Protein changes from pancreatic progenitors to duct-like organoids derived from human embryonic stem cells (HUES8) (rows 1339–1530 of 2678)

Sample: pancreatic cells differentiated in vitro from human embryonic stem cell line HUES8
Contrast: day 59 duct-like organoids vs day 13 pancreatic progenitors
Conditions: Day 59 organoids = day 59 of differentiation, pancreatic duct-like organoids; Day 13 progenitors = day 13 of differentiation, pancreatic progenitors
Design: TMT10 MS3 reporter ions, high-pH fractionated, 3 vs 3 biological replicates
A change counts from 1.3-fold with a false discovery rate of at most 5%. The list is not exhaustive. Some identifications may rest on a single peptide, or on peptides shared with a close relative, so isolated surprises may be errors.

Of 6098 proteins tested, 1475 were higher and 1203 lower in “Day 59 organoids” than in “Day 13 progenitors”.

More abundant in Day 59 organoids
gene_name	protein	fold_change	replicates_agreeing
NDUFB1	NADH dehydrogenase [ubiquinone] 1 beta subcomplex subunit 1	1.7x	3/3
CDY1	Testis-specific chromodomain protein Y 1	1.7x	3/3
BID	BH3-interacting domain death agonist	1.7x	3/3
NME3	Nucleoside diphosphate kinase 3	1.7x	3/3
MTIF2	Translation initiation factor IF-2, mitochondrial	1.7x	3/3
CYC1	Cytochrome c1, heme protein, mitochondrial	1.7x	3/3
CRYZ	Quinone oxidoreductase	1.7x	3/3
TWF1	Twinfilin-1	1.7x	3/3
FHL2	Four and a half LIM domains protein 2	1.7x	3/3
CHMP2B	Charged multivesicular body protein 2b	1.7x	3/3
GFM1	Elongation factor G, mitochondrial	1.7x	3/3
OXSM	3-oxoacyl-[acyl-carrier-protein] synthase, mitochondrial	1.7x	3/3
PTK2B	Protein-tyrosine kinase 2-beta	1.7x	3/3
RAB11A	Ras-related protein Rab-11A	1.7x	3/3
SLC16A3	Monocarboxylate transporter 4	1.7x	3/3
EML3	Echinoderm microtubule-associated protein-like 3	1.7x	3/3
NDUFA3	NADH dehydrogenase [ubiquinone] 1 alpha subcomplex subunit 3	1.7x	3/3
HSDL2	Hydroxysteroid dehydrogenase-like protein 2	1.7x	3/3
ERGIC1	Endoplasmic reticulum-Golgi intermediate compartment protein 1	1.7x	3/3
PHGDH	D-3-phosphoglycerate dehydrogenase	1.7x	3/3
SLC25A6	ADP/ATP translocase 3	1.7x	3/3
SUMF1	Formylglycine-generating enzyme	1.7x	3/3
PDXK	Pyridoxal kinase	1.7x	3/3
ZBTB7B	Zinc finger and BTB domain-containing protein 7B	1.7x	3/3
ARHGAP1	Rho GTPase-activating protein 1	1.7x	3/3
PCCA	Propionyl-CoA carboxylase alpha chain, mitochondrial	1.7x	3/3
NDUFAF3	NADH dehydrogenase [ubiquinone] 1 alpha subcomplex assembly factor 3	1.7x	3/3
PARP14	Protein mono-ADP-ribosyltransferase PARP14	1.7x	3/3
TUFM	Elongation factor Tu, mitochondrial	1.7x	3/3
COQ6	Ubiquinone biosynthesis monooxygenase COQ6, mitochondrial	1.7x	3/3
BCL2L1	Bcl-2-like protein 1	1.7x	3/3
GMPPA	Mannose-1-phosphate guanylyltransferase regulatory subunit alpha	1.7x	3/3
CANX	Calnexin	1.7x	3/3
CCDC47	PAT complex subunit CCDC47	1.7x	3/3
HNF4A	Hepatocyte nuclear factor 4-alpha	1.7x	3/3
NAPRT	Nicotinate phosphoribosyltransferase	1.7x	3/3
AGA	N(4)-(beta-N-acetylglucosaminyl)-L-asparaginase	1.7x	3/3
DLST	Dihydrolipoyllysine-residue succinyltransferase component of 2-oxoglutarate dehydrogenase complex, mitochondrial	1.7x	3/3
PNP	Purine nucleoside phosphorylase	1.7x	3/3
WARS		1.7x	3/3
ALG13	UDP-N-acetylglucosamine transferase subunit ALG13	1.7x	3/3
ACSF3	Malonate--CoA ligase ACSF3, mitochondrial	1.7x	3/3
DARS2	Aspartate--tRNA ligase, mitochondrial	1.7x	3/3
SHMT2	Serine hydroxymethyltransferase, mitochondrial	1.7x	3/3
TMED4	Transmembrane emp24 domain-containing protein 4	1.7x	3/3
GSR	Glutathione reductase, mitochondrial	1.7x	3/3
SAT2	Thialysine N-epsilon-acetyltransferase	1.7x	3/3
TSTA3		1.7x	3/3
HOOK2	Protein Hook homolog 2	1.7x	3/3
PLA2G12A	Group XIIA secretory phospholipase A2	1.7x	3/3
NDUFA6	NADH dehydrogenase [ubiquinone] 1 alpha subcomplex subunit 6	1.7x	3/3
SLC25A24	Mitochondrial adenyl nucleotide antiporter SLC25A24	1.7x	3/3
SNX8	Sorting nexin-8	1.7x	3/3
TMEM126A	Transmembrane protein 126A	1.7x	3/3
EPS8	Epidermal growth factor receptor kinase substrate 8	1.7x	3/3
VPS13C	Intermembrane lipid transfer protein VPS13C	1.7x	3/3
SAR1B	Small COPII coat GTPase SAR1B	1.7x	3/3
TBC1D10B	TBC1 domain family member 10B	1.7x	3/3
GBAS		1.7x	3/3
COG3	Conserved oligomeric Golgi complex subunit 3	1.7x	3/3
PARS2	Probable proline--tRNA ligase, mitochondrial	1.7x	3/3
SDR39U1	Epimerase family protein SDR39U1	1.6x	3/3
KRT8	Keratin, type II cytoskeletal 8	1.6x	3/3
AIFM1	Apoptosis-inducing factor 1, mitochondrial	1.6x	3/3
WIPF2	WAS/WASL-interacting protein family member 2	1.6x	3/3
ACAP2	Arf-GAP with coiled-coil, ANK repeat and PH domain-containing protein 2	1.6x	3/3
C11orf54	Ester hydrolase C11orf54	1.6x	3/3
GORAB	RAB6-interacting golgin	1.6x	3/3
QIL1		1.6x	3/3
KRT18	Keratin, type I cytoskeletal 18	1.6x	3/3
SNTB1	Beta-1-syntrophin	1.6x	3/3
CADPS	Calcium-dependent secretion activator 1	1.6x	3/3
MLEC	Malectin	1.6x	3/3
PLEKHF2	Pleckstrin homology domain-containing family F member 2	1.6x	3/3
SPRY4	Protein sprouty homolog 4	1.6x	3/3
PRRC1	Protein PRRC1	1.6x	3/3
hCG_1984214	Small ribosomal subunit protein uS17m	1.6x	3/3
IBA57	Iron-sulfur cluster assembly factor IBA57, mitochondrial	1.6x	3/3
MFGE8	Lactadherin	1.6x	3/3
HMOX2	Heme oxygenase 2	1.6x	3/3
LACTB2	Endoribonuclease LACTB2	1.6x	3/3
HIBCH	3-hydroxyisobutyryl-CoA hydrolase, mitochondrial	1.6x	3/3
ERLIN2	Erlin-2	1.6x	3/3
SPRYD7	SPRY domain-containing protein 7	1.6x	3/3
SPR	Sepiapterin reductase	1.6x	3/3
ITSN2	Intersectin-2	1.6x	3/3
NDUFAF4	NADH dehydrogenase [ubiquinone] 1 alpha subcomplex assembly factor 4	1.6x	3/3
DNPEP	Aspartyl aminopeptidase	1.6x	3/3
NDUFS8	NADH dehydrogenase [ubiquinone] iron-sulfur protein 8, mitochondrial	1.6x	3/3
FRMD8	FERM domain-containing protein 8	1.6x	3/3
MT-ATP6	ATP synthase F(0) complex subunit a	1.6x	3/3
AMDHD2	N-acetylglucosamine-6-phosphate deacetylase	1.6x	3/3
SEC24C	Protein transport protein Sec24C	1.6x	3/3
SPAG9	C-Jun-amino-terminal kinase-interacting protein 4	1.6x	3/3
MRPL34	Large ribosomal subunit protein bL34m	1.6x	3/3
CNOT10	CCR4-NOT transcription complex subunit 10	1.6x	3/3

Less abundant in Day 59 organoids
gene_name	protein	fold_change	replicates_agreeing
NUDT15	Nucleotide triphosphate diphosphatase NUDT15	1.5x	3/3
CELF1	CUGBP Elav-like family member 1	1.5x	3/3
SGTB	Small glutamine-rich tetratricopeptide repeat-containing protein beta	1.5x	3/3
GATAD2A	Transcriptional repressor p66-alpha	1.5x	3/3
KIF23	Kinesin-like protein KIF23	1.5x	3/3
ANAPC2	Anaphase-promoting complex subunit 2	1.5x	3/3
IDUA	Alpha-L-iduronidase	1.5x	3/3
UBXN7	UBX domain-containing protein 7	1.5x	3/3
TLK2	Serine/threonine-protein kinase tousled-like 2	1.5x	3/3
KBTBD11	Kelch repeat and BTB domain-containing protein 11	1.5x	3/3
TRAF4	TNF receptor-associated factor 4	1.5x	3/3
RPA2	Replication protein A 32 kDa subunit	1.5x	3/3
SYDE1	Rho GTPase-activating protein SYDE1	1.5x	3/3
SUPT16H	FACT complex subunit SPT16	1.5x	3/3
PIN4	Peptidyl-prolyl cis-trans isomerase NIMA-interacting 4	1.5x	3/3
SUMO1	Small ubiquitin-related modifier 1	1.5x	3/3
ALDH6A1	Methylmalonate-semialdehyde/malonate-semialdehyde dehydrogenase [acylating], mitochondrial	1.5x	3/3
UBE2E1	Ubiquitin-conjugating enzyme E2 E1	1.5x	3/3
HEATR6	HEAT repeat-containing protein 6	1.5x	3/3
TAF4	Transcription initiation factor TFIID subunit 4	1.5x	3/3
ATXN10	Ataxin-10	1.5x	3/3
ASH2L	Set1/Ash2 histone methyltransferase complex subunit ASH2	1.5x	3/3
EXOSC7	Exosome complex component RRP42	1.5x	3/3
GFPT2	Glutamine--fructose-6-phosphate aminotransferase [isomerizing] 2	1.5x	3/3
POLE	DNA polymerase epsilon catalytic subunit A	1.5x	3/3
DNAJB6	DnaJ homolog subfamily B member 6	1.5x	3/3
TRIM33	E3 ubiquitin-protein ligase TRIM33	1.5x	3/3
NELFB	Negative elongation factor B	1.5x	3/3
ENY2	Transcription and mRNA export factor ENY2	1.5x	3/3
ORC2	Origin recognition complex subunit 2	1.5x	3/3
TRIM36	E3 ubiquitin-protein ligase TRIM36	1.5x	3/3
SET	Protein SET	1.5x	3/3
UBE2E2	Ubiquitin-conjugating enzyme E2 E2	1.5x	3/3
CHTOP	Chromatin target of PRMT1 protein	1.5x	3/3
SMARCC1	SWI/SNF complex subunit SMARCC1	1.5x	3/3
SMARCD3	SWI/SNF-related matrix-associated actin-dependent regulator of chromatin subfamily D member 3	1.5x	3/3
CTSD	Cathepsin D	1.5x	3/3
MAPRE1	Microtubule-associated protein RP/EB family member 1	1.5x	3/3
PCGF2	Polycomb group RING finger protein 2	1.5x	3/3
PPIL2	RING-type E3 ubiquitin-protein ligase PPIL2	1.5x	3/3
ZNF608	Zinc finger protein 608	1.5x	3/3
NONO	Non-POU domain-containing octamer-binding protein	1.5x	3/3
IRF2BP1	Interferon regulatory factor 2-binding protein 1	1.5x	3/3
SIK2	Serine/threonine-protein kinase SIK2	1.5x	3/3
CCDC88A	Girdin	1.5x	3/3
CNN2	Calponin-2	1.5x	3/3
EXOSC6	Exosome complex component MTR3	1.5x	3/3
CD2BP2	CD2 antigen cytoplasmic tail-binding protein 2	1.5x	3/3
AASDHPPT	L-aminoadipate-semialdehyde dehydrogenase-phosphopantetheinyl transferase	1.5x	3/3
HN1L		1.5x	3/3
CHAMP1	Chromosome alignment-maintaining phosphoprotein 1	1.5x	3/3
CIRBP	Cold-inducible RNA-binding protein	1.5x	3/3
SRPK1	SRSF protein kinase 1	1.5x	3/3
CCNL2	Cyclin-L2	1.5x	3/3
MSI2	RNA-binding protein Musashi homolog 2	1.5x	3/3
ANXA6	Annexin A6	1.5x	3/3
RERE	Arginine-glutamic acid dipeptide repeats protein	1.5x	3/3
RANBP1	Ran-specific GTPase-activating protein	1.5x	3/3
BPTF	Nucleosome-remodeling factor subunit BPTF	1.5x	3/3
GMPS	GMP synthase [glutamine-hydrolyzing]	1.5x	3/3
TRNAU1AP	tRNA selenocysteine 1-associated protein 1	1.5x	3/3
MMP14	Matrix metalloproteinase-14	1.5x	3/3
KBTBD2	Kelch repeat and BTB domain-containing protein 2	1.5x	3/3
MLH1	DNA mismatch repair protein Mlh1	1.5x	3/3
EXOSC4	Exosome complex component RRP41	1.5x	3/3
HRC	Sarcoplasmic reticulum histidine-rich calcium-binding protein	1.5x	3/3
HNRNPD	Heterogeneous nuclear ribonucleoprotein D0	1.5x	3/3
STK39	STE20/SPS1-related proline-alanine-rich protein kinase	1.5x	3/3
TUBA1C	Tubulin alpha-1C chain	1.5x	3/3
CARHSP1	Calcium-regulated heat-stable protein 1	1.5x	3/3
DUSP23	Dual specificity protein phosphatase 23	1.5x	3/3
CABIN1	Calcineurin-binding protein cabin-1	1.5x	3/3
GGPS1	Geranylgeranyl pyrophosphate synthase	1.5x	3/3
C1orf174	UPF0688 protein C1orf174	1.5x	3/3
HMGB2	High mobility group protein B2	1.5x	3/3
BRWD3	Bromodomain and WD repeat-containing protein 3	1.4x	3/3
OSTC	Oligosaccharyltransferase complex subunit OSTC	1.4x	3/3
TUBA1B	Tubulin alpha-1B chain	1.4x	3/3
RBPMS	RNA-binding protein with multiple splicing	1.4x	3/3
GTF3C4	General transcription factor 3C polypeptide 4	1.4x	3/3
CDK2AP1	Cyclin-dependent kinase 2-associated protein 1	1.4x	3/3
SLFN13	Schlafen family member 13	1.4x	3/3
RPA3	Replication protein A 14 kDa subunit	1.4x	3/3
BBS1	BBSome complex member BBS1	1.4x	3/3
EXOSC9	Exosome complex component RRP45	1.4x	3/3
PRKRIP1	PRKR-interacting protein 1	1.4x	3/3
TRMT1L	tRNA (guanine(27)-N(2))-dimethyltransferase	1.4x	3/3
SMARCAD1	SWI/SNF-related matrix-associated actin-dependent regulator of chromatin subfamily A containing DEAD/H box 1	1.4x	3/3
KDM1A	Lysine-specific histone demethylase 1A	1.4x	3/3
HDGFRP3		1.4x	3/3
RAPH1	Ras-associated and pleckstrin homology domains-containing protein 1	1.4x	3/3
SFT2D3	Vesicle transport protein SFT2C	1.4x	3/3
NELFA	Negative elongation factor A	1.4x	3/3
SS18	Protein SSXT	1.4x	3/3
LMO4	LIM domain transcription factor LMO4	1.4x	3/3
TRA2B	Transformer-2 protein homolog beta	1.4x	3/3